Interaction partners of N-terminally FLAG-HA-tagged FAM98A in human HEK293 Flp-In T-REx cells

FAM98A is one of three human FAM98 paralogs that can each join the tRNA ligase complex, a complex built around the RNA ligase RTCB. RTCB joins tRNA exon halves during pre-tRNA splicing in the nucleus and ligates XBP1 mRNA during the unfolded protein response in the cytoplasm. Here, FAM98A carrying an N-terminal FLAG-HA tag was expressed from a doxycycline-inducible integrated construct and pulled down with anti-FLAG beads. The pull-downs were compared with the same procedure on parental cells that carry no construct.

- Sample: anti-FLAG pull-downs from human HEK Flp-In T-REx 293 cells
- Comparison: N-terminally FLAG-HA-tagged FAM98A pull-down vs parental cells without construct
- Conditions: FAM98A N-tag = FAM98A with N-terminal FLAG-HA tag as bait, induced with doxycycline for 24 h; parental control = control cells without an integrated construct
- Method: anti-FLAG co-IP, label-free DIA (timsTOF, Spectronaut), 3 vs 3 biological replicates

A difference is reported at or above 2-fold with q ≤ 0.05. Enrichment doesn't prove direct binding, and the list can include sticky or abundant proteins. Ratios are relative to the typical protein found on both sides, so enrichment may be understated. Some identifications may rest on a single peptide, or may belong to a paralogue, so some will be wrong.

Of 8889 proteins compared, 37 were enriched.

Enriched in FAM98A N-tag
Gene name	Protein id	Protein	Fold change	Same direction in
FAM98A	Q8NCA5	Protein FAM98A	11-fold	3/3
RTRAF	Q9Y224	RNA transcription, translation and transport factor protein	10-fold	3/3
CACYBP	Q9HB71	Calcyclin-binding protein	9.9-fold	3/3
DDX1	Q92499	ATP-dependent RNA helicase DDX1	9-fold	3/3
RTCB	Q9Y3I0	RNA-splicing ligase RtcB homolog	8.6-fold	3/3
KIFBP	Q96EK5	KIF-binding protein	6.8-fold	3/3
PRMT1	Q99873	Protein arginine N-methyltransferase 1	3.4-fold	3/3
KDM7A	Q6ZMT4	Lysine-specific demethylase 7A	3.2-fold	3/3
CD99	P14209	CD99 antigen	3.1-fold	3/3
IGLON5	A6NGN9	IgLON family member 5	2.9-fold	3/3
TSPYL2	Q9H2G4	Testis-specific Y-encoded-like protein 2	2.9-fold	3/3
RAB3C	Q96E17	Ras-related protein Rab-3C	2.8-fold	3/3
SYT1	P21579	Synaptotagmin-1	2.8-fold	3/3
SLC39A9	Q9NUM3	Zinc transporter ZIP9	2.7-fold	3/3
MCRIP1	C9JLW8	Mapk-regulated corepressor-interacting protein 1	2.7-fold	3/3
MCRIP2	Q9BUT9	MAPK regulated corepressor interacting protein 2	2.7-fold	3/3
PTGES3	Q15185	Prostaglandin E synthase 3	2.6-fold	3/3
DBN1	Q16643	Drebrin	2.5-fold	3/3
ATXN2	Q99700	Ataxin-2	2.5-fold	3/3
PDGFD	Q9GZP0	Platelet-derived growth factor D	2.4-fold	3/3
GPM6A	P51674	Neuronal membrane glycoprotein M6-a	2.4-fold	3/3
LIMA1	Q9UHB6	LIM domain and actin-binding protein 1	2.4-fold	3/3
GPM6B	Q13491	Neuronal membrane glycoprotein M6-b	2.3-fold	3/3
ABCD4	O14678	Lysosomal cobalamin transporter ABCD4	2.3-fold	3/3
MEST	Q5EB52	Mesoderm-specific transcript homolog protein	2.2-fold	3/3
HSP90AA1	P07900	Heat shock protein HSP 90-alpha	2.2-fold	3/3
SCIN	Q9Y6U3	Scinderin	2.2-fold	3/3
SLC7A11	Q9UPY5	Cystine/glutamate transporter	2.2-fold	3/3
RAB32	Q13637	Ras-related protein Rab-32	2.2-fold	3/3
CD9	P21926	CD9 antigen	2.2-fold	3/3
DESI1	Q6ICB0	Desumoylating isopeptidase 1	2.1-fold	3/3
PARP6	Q2NL67	Protein mono-ADP-ribosyltransferase PARP6	2.1-fold	3/3
CTSZ	Q9UBR2	Cathepsin Z	2.1-fold	3/3
GANAB	Q14697	Neutral alpha-glucosidase AB	2-fold	3/3
HEMK2	Q9Y5N5	Methyltransferase HEMK2	2-fold	3/3
OTX1	P32242	Homeobox protein OTX1	2-fold	3/3

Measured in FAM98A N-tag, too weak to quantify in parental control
Symbol	Accession	Protein	Replicates detected
CLDND1	Q9NY35	Claudin domain-containing protein 1	3/3

Alongside the bait, the core tRNA ligase complex subunits RTRAF, DDX1 and RTCB are among the most enriched proteins, together with CACYBP, KIFBP and the arginine methyltransferase PRMT1. Further down, HSP90AA1 and its co-chaperone PTGES3 point to some chaperone binding of the overexpressed bait. Enrichments of around 2-fold in this list are small next to those of the complex subunits and are less certain.